**HMOX2 (Heme oxygenase 2), Macaca fascicularis**

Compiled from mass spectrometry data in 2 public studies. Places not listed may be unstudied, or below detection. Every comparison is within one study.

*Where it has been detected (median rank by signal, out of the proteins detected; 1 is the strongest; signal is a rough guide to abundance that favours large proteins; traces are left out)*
- cerebral cortex: rank 800 of 5300 (1 study)
- spinal cord: rank 910 of 5200 (1 study)

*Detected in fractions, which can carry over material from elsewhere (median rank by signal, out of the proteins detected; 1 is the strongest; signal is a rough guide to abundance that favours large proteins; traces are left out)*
- cerebral cortex, synaptosomes: rank 1500 of 7900 (1 study)